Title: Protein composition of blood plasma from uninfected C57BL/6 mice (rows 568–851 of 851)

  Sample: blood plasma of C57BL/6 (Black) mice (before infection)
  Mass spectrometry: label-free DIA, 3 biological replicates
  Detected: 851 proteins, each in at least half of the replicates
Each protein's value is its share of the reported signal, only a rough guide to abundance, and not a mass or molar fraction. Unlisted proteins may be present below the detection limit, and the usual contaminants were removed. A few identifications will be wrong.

  Man2b2 – Epididymis-specific alpha-mannosidase [O54782] — 6.8 ppm
  Arhgdib – Rho GDP-dissociation inhibitor 2 [Q61599] — 6.8 ppm
  Blvra – Biliverdin reductase A [Q9CY64] — 6.7 ppm
  Cd248 – Endosialin [Q91V98] — 6.6 ppm
  Fah – Fumarylacetoacetase [P35505] — 6.6 ppm
  Prg4 – Proteoglycan 4 [Q9JM99] — 6.6 ppm
  Tubb4b – Tubulin beta-4B chain [P68372] — 6.5 ppm
  Grn – Progranulin [P28798] — 6.5 ppm
  Tpm4 – Tropomyosin alpha-4 chain [Q6IRU2] — 6.5 ppm
  Mcam – Cell surface glycoprotein MUC18 [Q8R2Y2] — 6.5 ppm
  Cycs – Cytochrome c, somatic [P62897] — 6.5 ppm
  Timp2 – Metalloproteinase inhibitor 2 [P25785] — 6.4 ppm
  Ppic – Peptidyl-prolyl cis-trans isomerase C [P30412] — 6.3 ppm
  Fubp1 – Far upstream element-binding protein 1 [Q91WJ8] — 6.3 ppm
  Sfn – 14-3-3 protein sigma [O70456] — 6.3 ppm
  Fuca1 – Tissue alpha-L-fucosidase [Q99LJ1] — 6.3 ppm
  Idh1 – Isocitrate dehydrogenase [NADP] cytoplasmic [O88844] — 6.2 ppm
  Stip1 – Stress-induced-phosphoprotein 1 [Q60864] — 6.2 ppm
  Hexb – Beta-hexosaminidase subunit beta [P20060] — 6.2 ppm
  Loxl1 – Lysyl oxidase homolog 1 [P97873] — 6 ppm
  Ifi30 – Gamma-interferon-inducible lysosomal thiol reductase [Q9ESY9] — 6 ppm
  Cyb5a – Cytochrome b5 [P56395] — 6 ppm
  Fth1 – Ferritin heavy chain [P09528] — 6 ppm
  Anp32a/Anp32c – Acidic leucine-rich nuclear phosphoprotein 32 family member A [O35381] — 6 ppm, detected in 2 of 3
  Cmpk1 – UMP-CMP kinase [Q9DBP5] — 5.9 ppm, detected in 2 of 3
  Dnpep – Aspartyl aminopeptidase [Q9Z2W0] — 5.9 ppm
  Vdac1 – Non-selective voltage-gated ion channel VDAC1 [Q60932] — 5.9 ppm
  Il2rg – Cytokine receptor common subunit gamma [P34902] — 5.9 ppm
  Ppp2r1a – Serine/threonine-protein phosphatase 2A 65 kDa regulatory subunit A alpha isoform [Q76MZ3] — 5.8 ppm
  Gm2a – Ganglioside GM2 activator [Q60648] — 5.8 ppm
  Pcolce – Procollagen C-endopeptidase enhancer 1 [Q61398] — 5.8 ppm
  Adgre5 – Adhesion G protein-coupled receptor E5 [Q9Z0M6] — 5.8 ppm
  Slc4a1 – Band 3 anion transport protein [P04919] — 5.8 ppm
  Pfkl – ATP-dependent 6-phosphofructokinase, liver type [P12382] — 5.8 ppm
  Actr3 – Actin-related protein 3 [Q99JY9] — 5.8 ppm
  Ctrl – Chymopasin [Q9ER05] — 5.8 ppm
  Ca3 – Carbonic anhydrase 3 [P16015] — 5.7 ppm, detected in 2 of 3
  Dsp – Desmoplakin [E9Q557] — 5.7 ppm
  Tb11.v5.1059 – 40S ribosomal protein S4, putative [Tb11.v5.1059.1-p1] — 5.7 ppm
  Col6a3 – Collagen, type VI, alpha 3 [E9PWQ3] — 5.7 ppm
  Pecam1 – Platelet endothelial cell adhesion molecule [Q08481] — 5.7 ppm
  Rps20 – Small ribosomal subunit protein uS10 [P60867] — 5.6 ppm
  Igkv4-68 – Immunoglobulin kappa variable 4-68 [A0A0B4J1I7] — 5.6 ppm
  B4galnt1 – Beta-1,4 N-acetylgalactosaminyltransferase 1 [Q09200] — 5.6 ppm
  Ighv7-4 – Immunoglobulin heavy variable 7-4 [A0A075B5S5] — 5.6 ppm
  Rab5c – Ras-related protein Rab-5C [P35278] — 5.6 ppm
  Msln – Mesothelin [Q61468] — 5.5 ppm
  Neo1 – Neogenin [P97798] — 5.5 ppm
  Mertk – Tyrosine-protein kinase Mer [Q60805] — 5.5 ppm
  Col12a1 – Collagen alpha-1(XII) chain [Q60847] — 5.5 ppm
  Rab11b – Ras-related protein Rab-11B [P46638] — 5.4 ppm
  Clec4f – C-type lectin domain family 4 member F [P70194] — 5.4 ppm
  Actn4 – Alpha-actinin-4 [P57780] — 5.4 ppm
  Rps21 – Small ribosomal subunit protein eS21 [Q9CQR2] — 5.4 ppm
  Aldh3a1 – Aldehyde dehydrogenase, dimeric NADP-preferring [P47739] — 5.3 ppm
  Blmh – Bleomycin hydrolase [Q8R016] — 5.2 ppm
  Prdx5 – Peroxiredoxin-5, mitochondrial [P99029] — 5.1 ppm
  Ptgds – Prostaglandin-H2 D-isomerase [O09114] — 5.1 ppm
  Elob – Elongin-B [P62869] — 5.1 ppm
  Hspg2 – Basement membrane-specific heparan sulfate proteoglycan core protein [Q05793] — 5.1 ppm
  Igkv8-18 – Immunoglobulin kappa variable 8-18 [A0A0B4J1J3] — 5.1 ppm, detected in 2 of 3
  Fermt3 – Fermitin family homolog 3 [Q8K1B8] — 5.1 ppm
  Usp14 – Ubiquitin carboxyl-terminal hydrolase 14 [Q9JMA1] — 5 ppm
  Aldh9a1 – 4-trimethylaminobutyraldehyde dehydrogenase [Q9JLJ2] — 4.9 ppm
  Macroh2a1 – Core histone macro-H2A.1 [Q9QZQ8] — 4.8 ppm
  Sirpa – Tyrosine-protein phosphatase non-receptor type substrate 1 [P97797] — 4.8 ppm
  Flna – Filamin-A [Q8BTM8] — 4.8 ppm
  Igkv13-85 – Immunoglobulin kappa chain variable 13-85 [A0A075B666] — 4.8 ppm, detected in 2 of 3
  Pdgfra – Platelet-derived growth factor receptor alpha [P26618] — 4.7 ppm
  Coro1a – Coronin-1A [O89053] — 4.7 ppm
  Gpx4 – Phospholipid hydroperoxide glutathione peroxidase GPX4 [O70325] — 4.7 ppm
  Ahnak – AHNAK nucleoprotein (desmoyokin) [E9Q616] — 4.7 ppm
  Capg – Macrophage-capping protein [P24452] — 4.7 ppm
  Abracl – Costars family protein ABRACL [Q4KML4] — 4.7 ppm
  Ywhaq – 14-3-3 protein theta [P68254] — 4.7 ppm
  Ext2 – Exostosin-2 [P70428] — 4.6 ppm
  Srm – Spermidine synthase [Q64674] — 4.6 ppm
  Pm20d1 – N-fatty-acyl-amino acid synthase/hydrolase PM20D1 [Q8C165] — 4.6 ppm
  Pls3 – Plastin-3 [Q99K51] — 4.6 ppm
  Igfbp2 – Insulin-like growth factor-binding protein 2 [P47877] — 4.6 ppm
  Ces2c – Acylcarnitine hydrolase [Q91WG0] — 4.6 ppm
  Pklr – Pyruvate kinase PKLR [P53657] — 4.6 ppm
  Mrc1 – Macrophage mannose receptor 1 [Q61830] — 4.5 ppm
  Ube2d3/Ube2d2 – Ubiquitin-conjugating enzyme E2 D3 [P61079] — 4.5 ppm, detected in 2 of 3
  Cd163 – Scavenger receptor cysteine-rich type 1 protein M130 [Q2VLH6] — 4.5 ppm, detected in 2 of 3
  Rps12 – Small ribosomal subunit protein eS12 [P63323] — 4.5 ppm
  Usp5 – Ubiquitin carboxyl-terminal hydrolase 5 [P56399] — 4.5 ppm, detected in 2 of 3
  Axl – Tyrosine-protein kinase receptor UFO [Q00993] — 4.5 ppm
  Hsp90aa1 – Heat shock protein HSP 90-alpha [P07901] — 4.5 ppm
  Capns1 – Calpain small subunit 1 [O88456] — 4.4 ppm
  Taldo1 – Transaldolase [Q93092] — 4.4 ppm
  Ighv1-52 – Immunoglobulin heavy variable 1-52 [A0A075B5W2] — 4.4 ppm
  Tb11.v5.0543 – Heat shock protein 83, putative [Tb11.v5.0543.1-p1] — 4.4 ppm
  Cct8 – T-complex protein 1 subunit theta [P42932] — 4.4 ppm
  Ube2l3 – Ubiquitin-conjugating enzyme E2 L3 [P68037] — 4.4 ppm
  Ext1 – Exostosin-1 [P97464] — 4.4 ppm
  Cct7 – T-complex protein 1 subunit eta [P80313] — 4.3 ppm
  Tb927.10.12710 – heat shock protein 110, putative [Tb927.10.12710:mRNA-p1] — 4.3 ppm, detected in 2 of 3
  Hnrnpab – Heterogeneous nuclear ribonucleoprotein A/B [Q99020] — 4.3 ppm
  Nid1 – Nidogen-1 [P10493] — 4.3 ppm
  Tpm1 – Tropomyosin alpha-1 chain [P58771] — 4.2 ppm
  Ddx39a/Ddx39b – ATP-dependent RNA helicase DDX39A [Q8VDW0] — 4.2 ppm
  Fgl1 – Fibrinogen-like protein 1 [Q71KU9] — 4.2 ppm
  Hspb1 – Heat shock protein beta-1 [P14602] — 4.1 ppm, detected in 2 of 3
  Enpep – Glutamyl aminopeptidase [P16406] — 4.1 ppm
  Tpm2 – Tropomyosin beta chain [P58774] — 4.1 ppm
  Glud1 – Glutamate dehydrogenase 1, mitochondrial [P26443] — 4.1 ppm
  Ola1 – Obg-like ATPase 1 [Q9CZ30] — 4.1 ppm
  Capn1 – Calpain-1 catalytic subunit [O35350] — 4.1 ppm
  Dsc2 – Desmocollin-2 [P55292] — 4.1 ppm
  Rarres2 – Retinoic acid receptor responder protein 2 [Q9DD06] — 4 ppm
  Cd14 – Monocyte differentiation antigen CD14 [P10810] — 4 ppm
  Itgb1 – Integrin beta-1 [P09055] — 4 ppm, detected in 2 of 3
  Fasn – Fatty acid synthase [P19096] — 4 ppm
  St13 – Hsc70-interacting protein [Q99L47] — 4 ppm
  Klk1 – Kallikrein-1 [P15947] — 3.9 ppm
  Ang – Angiogenin [P21570] — 3.9 ppm
  Pgm2 – Phosphopentomutase [Q7TSV4] — 3.9 ppm
  Ppa1 – Inorganic pyrophosphatase [Q9D819] — 3.8 ppm, detected in 2 of 3
  Hspd1 – 60 kDa heat shock protein, mitochondrial [P63038] — 3.8 ppm
  Tcp1 – T-complex protein 1 subunit alpha [P11983] — 3.8 ppm
  Cdh17 – Cadherin-17 [Q9R100] — 3.8 ppm
  Mdh2 – Malate dehydrogenase, mitochondrial [P08249] — 3.7 ppm
  Pcbp1 – Poly(rC)-binding protein 1 [P60335] — 3.7 ppm
  Otub1 – Ubiquitin thioesterase OTUB1 [Q7TQI3] — 3.7 ppm
  Hnrnpd – Heterogeneous nuclear ribonucleoprotein D0 [Q60668] — 3.7 ppm
  Rhoa – Transforming protein RhoA [Q9QUI0] — 3.6 ppm, detected in 2 of 3
  P06330 – Ig heavy chain V region AC38 205.12 — 3.6 ppm
  Aspn – Asporin [Q99MQ4] — 3.6 ppm
  Gclc – Glutamate--cysteine ligase catalytic subunit [P97494] — 3.6 ppm
  Saa2 – Serum amyloid A-2 protein [P05367] — 3.5 ppm
  Me1 – NADP-dependent malic enzyme [P06801] — 3.5 ppm
  Met – Hepatocyte growth factor receptor [P16056] — 3.5 ppm
  Rplp2 – Large ribosomal subunit protein P2 [P99027] — 3.5 ppm
  Igkv4-72 – Immunoglobulin kappa chain variable 4-72 [A0A0B4J1I4] — 3.5 ppm
  Eif2s1 – Eukaryotic translation initiation factor 2 subunit 1 [Q6ZWX6] — 3.4 ppm
  Ighv1-42 – Immunoglobulin heavy variable V1-42 [A0A075B5V6] — 3.4 ppm, detected in 2 of 3
  Pcsk9 – Proprotein convertase subtilisin/kexin type 9 [Q80W65] — 3.4 ppm
  Cap1 – Adenylyl cyclase-associated protein 1 [P40124] — 3.4 ppm
  Cela3b – Chymotrypsin-like elastase family member 3B [Q9CQ52] — 3.4 ppm, detected in 2 of 3
  Creg1 – Protein CREG1 [O88668] — 3.4 ppm
  Psme2 – Proteasome activator complex subunit 2 [P97372] — 3.4 ppm
  Slc25a5 – ADP/ATP translocase 2 [P51881] — 3.3 ppm
  Mmp19 – Matrix metalloproteinase-19 [Q9JHI0] — 3.3 ppm
  Hnrnpu – Heterogeneous nuclear ribonucleoprotein U [Q8VEK3] — 3.3 ppm
  Uba1 – Ubiquitin-like modifier-activating enzyme 1 [Q02053] — 3.3 ppm
  Fh – Fumarate hydratase, mitochondrial [P97807] — 3.3 ppm
  Pafah1b2 – Platelet-activating factor acetylhydrolase IB subunit alpha2 [Q61206] — 3.2 ppm
  Gdi1 – Rab GDP dissociation inhibitor alpha [P50396] — 3.2 ppm
  Atp5f1a – ATP synthase F(1) complex subunit alpha, mitochondrial [Q03265] — 3.2 ppm
  Pgls – 6-phosphogluconolactonase [Q9CQ60] — 3.2 ppm
  Tnxb – Tenascin XB [A0A5F8MPH8] — 3.2 ppm
  Rps18 – Small ribosomal subunit protein uS13 [P62270] — 3.1 ppm, detected in 2 of 3
  Capn2 – Calpain-2 catalytic subunit [O08529] — 3.1 ppm
  Chga – Chromogranin-A [P26339] — 3.1 ppm
  Prkcsh – Glucosidase 2 subunit beta [O08795] — 3.1 ppm
  Igfbp6 – Insulin-like growth factor-binding protein 6 [P47880] — 3.1 ppm
  Naca – Nascent polypeptide-associated complex subunit alpha, muscle-specific form [P70670] — 3.1 ppm
  Spint1 – Kunitz-type protease inhibitor 1 [Q9R097] — 3.1 ppm
  Cytl1 – Cytokine-like 1 [A1E5L0] — 3.1 ppm, detected in 2 of 3
  Ighv1-66 – Immunoglobulin heavy variable 1-66 [A0A075B5X5] — 3 ppm, detected in 2 of 3
  Lamp1 – Lysosome-associated membrane glycoprotein 1 [P11438] — 3 ppm
  Igf2r – Cation-independent mannose-6-phosphate receptor [Q07113] — 3 ppm, detected in 2 of 3
  Psmd2 – 26S proteasome non-ATPase regulatory subunit 2 [Q8VDM4] — 2.9 ppm
  Col18a1 – Collagen alpha-1(XVIII) chain [P39061] — 2.9 ppm
  Cct5 – T-complex protein 1 subunit epsilon [P80316] — 2.9 ppm
  Ranbp1 – Ran-specific GTPase-activating protein [P34022] — 2.9 ppm, detected in 2 of 3
  Ighv1-77 – Immunoglobulin heavy variable 1-77 [A0A0B4J1M0] — 2.9 ppm
  Dpysl2 – Dihydropyrimidinase-related protein 2 [O08553] — 2.9 ppm
  Cand1 – Cullin-associated NEDD8-dissociated protein 1 [Q6ZQ38] — 2.9 ppm, detected in 2 of 3
  Alad – Delta-aminolevulinic acid dehydratase [P10518] — 2.9 ppm
  Ighv9-3 – Immunoglobulin heavy variable V9-3 [A0A0B4J1J5] — 2.8 ppm, detected in 2 of 3
  Ighv1-18 – Immunoglobulin heavy variable V1-18 [A0A075B5U4] — 2.8 ppm
  Eif5 – Eukaryotic translation initiation factor 5 [P59325] — 2.8 ppm
  Lgals3 – Galectin-3 [P16110] — 2.8 ppm
  Col6a1 – Collagen alpha-1(VI) chain [Q04857] — 2.8 ppm
  Arpc1b – Actin-related protein 2/3 complex subunit 1B [Q9WV32] — 2.8 ppm
  Cyrib – CYFIP-related Rac1 interactor B [Q921M7] — 2.8 ppm, detected in 2 of 3
  Cdh13 – Cadherin-13 [Q9WTR5] — 2.8 ppm
  Nap1l1 – Nucleosome assembly protein 1-like 1 [P28656] — 2.7 ppm
  Naprt – Nicotinate phosphoribosyltransferase [Q8CC86] — 2.7 ppm, detected in 2 of 3
  Rnpep – Aminopeptidase B [Q8VCT3] — 2.7 ppm
  Myoc – Myocilin [O70624] — 2.7 ppm
  Pabpc1 – Polyadenylate-binding protein 1 [P29341] — 2.7 ppm
  Ywhah – 14-3-3 protein eta [P68510] — 2.6 ppm, detected in 2 of 3
  Gsto1 – Glutathione S-transferase omega-1 [O09131] — 2.6 ppm, detected in 2 of 3
  Rps17 – Small ribosomal subunit protein eS17 [P63276] — 2.6 ppm, detected in 2 of 3
  Cct3 – T-complex protein 1 subunit gamma [P80318] — 2.6 ppm
  Csf1 – Macrophage colony-stimulating factor 1 [P07141] — 2.6 ppm
  Skp1 – S-phase kinase-associated protein 1 [Q9WTX5] — 2.6 ppm
  Pa2g4 – Proliferation-associated protein 2G4 [P50580] — 2.6 ppm, detected in 2 of 3
  Uros – Uroporphyrinogen-III synthase [P51163] — 2.6 ppm, detected in 2 of 3
  Retn – Resistin [Q99P87] — 2.5 ppm, detected in 2 of 3
  Jup – Junction plakoglobin [Q02257] — 2.5 ppm
  Apeh – Acylamino-acid-releasing enzyme [Q8R146] — 2.5 ppm
  Capzb – F-actin-capping protein subunit beta [P47757] — 2.5 ppm, detected in 2 of 3
  Dag1 – Dystroglycan 1 [Q62165] — 2.4 ppm
  Ighv5-15 – Immunoglobulin heavy variable 5-15 [A0A075B5Q9] — 2.4 ppm
  Rps4x – Small ribosomal subunit protein eS4 [P62702] — 2.4 ppm
  Tgm2 – Protein-glutamine gamma-glutamyltransferase 2 [P21981] — 2.4 ppm
  Prss3b – trypsin [Q9CPN9] — 2.4 ppm, detected in 2 of 3
  Cct4 – T-complex protein 1 subunit delta [P80315] — 2.4 ppm, detected in 2 of 3
  Rps3 – Small ribosomal subunit protein uS3 [P62908] — 2.3 ppm
  Gnpda1 – Glucosamine-6-phosphate deaminase 1 [O88958] — 2.3 ppm, detected in 2 of 3
  Ighv5-6 – Immunoglobulin heavy variable 5-6 [A0A075B5Q0] — 2.3 ppm, detected in 2 of 3
  Nt5c3a – Cytosolic 5'-nucleotidase 3A [Q9D020] — 2.3 ppm, detected in 2 of 3
  Hagh – Hydroxyacylglutathione hydrolase, mitochondrial [Q99KB8] — 2.3 ppm
  Pla1a – Phospholipase A1 member A [Q8VI78] — 2.3 ppm, detected in 2 of 3
  Hprt1 – Hypoxanthine-guanine phosphoribosyltransferase [P00493] — 2.3 ppm, detected in 2 of 3
  Eef1d – Elongation factor 1-delta [P57776] — 2.3 ppm
  Igkv8-34 – Immunoglobulin kappa variable 8-34 [A0A0G2JDU0] — 2.3 ppm, detected in 2 of 3
  Itga2 – Integrin alpha-2 [Q62469] — 2.3 ppm
  Plod1 – Procollagen-lysine,2-oxoglutarate 5-dioxygenase 1 [Q9R0E2] — 2.2 ppm
  Minpp1 – Multiple inositol polyphosphate phosphatase 1 [Q9Z2L6] — 2.2 ppm
  Fn3krp – Ketosamine-3-kinase [Q8K274] — 2.2 ppm, detected in 2 of 3
  Cct6a – T-complex protein 1 subunit zeta [P80317] — 2.2 ppm
  Rps19 – Small ribosomal subunit protein eS19 [Q9CZX8] — 2.2 ppm, detected in 2 of 3
  Serpinb5 – Serpin B5 [P70124] — 2.2 ppm
  Eef1g – Elongation factor 1-gamma [Q9D8N0] — 2.2 ppm, detected in 2 of 3
  Actn1 – Alpha-actinin-1 [Q7TPR4] — 2.1 ppm
  Ywhab – 14-3-3 protein beta/alpha [Q9CQV8] — 2.1 ppm, detected in 2 of 3
  Sh3bgrl3 – SH3 domain-binding glutamic acid-rich-like protein 3 [Q91VW3] — 2.1 ppm, detected in 2 of 3
  Phgdh – D-3-phosphoglycerate dehydrogenase [Q61753] — 2.1 ppm, detected in 2 of 3
  Myl1 – Myosin light chain 1/3, skeletal muscle isoform [P05977] — 2.1 ppm
  Plek – Pleckstrin [Q9JHK5] — 2 ppm, detected in 2 of 3
  Ccl8 – C-C motif chemokine 8 [Q9Z121] — 2 ppm, detected in 2 of 3
  Atp5f1b – ATP synthase F(1) complex catalytic subunit beta, mitochondrial [P56480] — 2 ppm, detected in 2 of 3
  Cct2 – T-complex protein 1 subunit beta [P80314] — 2 ppm
  Mthfd1 – C-1-tetrahydrofolate synthase, cytoplasmic [Q922D8] — 1.9 ppm
  Adsl – Adenylosuccinate lyase [P54822] — 1.9 ppm
  Ctsc – Dipeptidyl peptidase 1 [P97821] — 1.9 ppm, detected in 2 of 3
  Svep1 – Sushi, von Willebrand factor type A, EGF and pentraxin domain-containing protein 1 [A2AVA0] — 1.9 ppm, detected in 2 of 3
  Lpl – Lipoprotein lipase [P11152] — 1.8 ppm
  Gnb1 – Guanine nucleotide-binding protein G(I)/G(S)/G(T) subunit beta-1 [P62874] — 1.7 ppm, detected in 2 of 3
  Pkhd1l1 – Fibrocystin-L [Q80ZA4] — 1.7 ppm, detected in 2 of 3
  Mif – Macrophage migration inhibitory factor [P34884] — 1.7 ppm, detected in 2 of 3
  Khsrp – Far upstream element-binding protein 2 [Q3U0V1] — 1.7 ppm, detected in 2 of 3
  Rps3a – Small ribosomal subunit protein eS1 [P97351] — 1.7 ppm, detected in 2 of 3
  Anxa5 – Annexin A5 [P48036] — 1.7 ppm, detected in 2 of 3
  Alyref/Alyref2 – THO complex subunit 4 [O08583] — 1.7 ppm
  Lgals3bp – Galectin-3-binding protein [Q07797] — 1.6 ppm, detected in 2 of 3
  Lepr – Leptin receptor [P48356] — 1.5 ppm
  Rps25 – Small ribosomal subunit protein eS25 [P62852] — 1.5 ppm, detected in 2 of 3
  Rplp0 – Large ribosomal subunit protein uL10 [P14869] — 1.4 ppm
  Bmp1 – Bone morphogenetic protein 1 [P98063] — 1.4 ppm, detected in 2 of 3
  Ctsa – Lysosomal protective protein [P16675] — 1.3 ppm
  Tpm3-rs7 – Tropomyosin 3, related sequence 7 [D3Z2H9] — 1.3 ppm, detected in 2 of 3
  Rpl7a – Large ribosomal subunit protein eL8 [P12970] — 1.3 ppm, detected in 2 of 3
  Stom – Stomatin [P54116] — 1.3 ppm, detected in 2 of 3
  Clca3a1 – Calcium-activated chloride channel regulator 3A-1 [Q9QX15] — 1.3 ppm
  Ces3a – Carboxylesterase 3A [Q63880] — 1.3 ppm, detected in 2 of 3
  Pdcd6ip – Programmed cell death 6-interacting protein [Q9WU78] — 1.3 ppm, detected in 2 of 3
  Pdia6 – Protein disulfide-isomerase A6 [Q922R8] — 1.3 ppm
  Hmbs – Porphobilinogen deaminase [P22907] — 1.3 ppm, detected in 2 of 3
  Gmfb – Glia maturation factor beta [Q9CQI3] — 1.2 ppm
  Ipo5 – Importin-5 [Q8BKC5] — 1.2 ppm
  Epb41 – Protein 4.1 [P48193] — 1.2 ppm
  Itgam – Integrin alpha-M [P05555] — 1.2 ppm, detected in 2 of 3
  Mpo – Myeloperoxidase [P11247] — 1.2 ppm, detected in 2 of 3
  Ighv3-8 – Immunoglobulin heavy variable V3-8 [A0A075B5T0] — 1.2 ppm, detected in 2 of 3
  Tb927.11.14250 – T-complex protein 1, epsilon subunit, putative [Tb927.11.14250:mRNA-p1] — 1.1 ppm, detected in 2 of 3
  Ptprf – Receptor-type tyrosine-protein phosphatase F [A2A8L5] — 1.1 ppm, detected in 2 of 3
  Pdcd5 – Programmed cell death protein 5 [P56812] — 1 ppm, detected in 2 of 3
  Lsp1 – Lymphocyte-specific protein 1 [P19973] — 1 ppm, detected in 2 of 3
  Urod – Uroporphyrinogen decarboxylase [P70697] — 0.99 ppm, detected in 2 of 3
  Cpb1 – Carboxypeptidase B [B2RS76] — 0.97 ppm, detected in 2 of 3
  Ighv9-2 – Immunoglobulin heavy variable V9-2 [A0A0B4J1J4] — 0.96 ppm, detected in 2 of 3
  Hnrnpc – Heterogeneous nuclear ribonucleoproteins C1/C2 [Q9Z204] — 0.93 ppm, detected in 2 of 3
  Ugdh – UDP-glucose 6-dehydrogenase [O70475] — 0.91 ppm
  Cltc – Clathrin heavy chain 1 [Q68FD5] — 0.88 ppm
  Ube2o – (E3-independent) E2 ubiquitin-conjugating enzyme UBE2O [Q6ZPJ3] — 0.86 ppm, detected in 2 of 3
  Apoa5 – Apolipoprotein A-V [Q8C7G5] — 0.86 ppm
  Igkv12-38 – Immunoglobulin kappa chain variable 12-38 [A0A075B5M8] — 0.83 ppm
  Rpl12 – Large ribosomal subunit protein uL11 [P35979] — 0.8 ppm, detected in 2 of 3
  Cd84 – SLAM family member 5 [Q18PI6] — 0.77 ppm, detected in 2 of 3
  Bhmt – Betaine--homocysteine S-methyltransferase 1 [O35490] — 0.76 ppm, detected in 2 of 3
  Mmp8 – Neutrophil collagenase [O70138] — 0.68 ppm, detected in 2 of 3
  Wars1 – Tryptophan--tRNA ligase, cytoplasmic [P32921] — 0.66 ppm, detected in 2 of 3
  Pvalb – Parvalbumin alpha [P32848] — 0.62 ppm
  Man2a1 – Alpha-mannosidase 2 [P27046] — 0.61 ppm, detected in 2 of 3
  Psat1 – Phosphoserine aminotransferase [Q99K85] — 0.58 ppm, detected in 2 of 3
  Ckm – Creatine kinase M-type [P07310] — 0.57 ppm, detected in 2 of 3
  Adh7 – All-trans-retinol dehydrogenase [NAD(+)] ADH7 [Q64437] — 0.45 ppm, detected in 2 of 3
  Ezr – Ezrin [P26040] — 0.14 ppm, detected in 2 of 3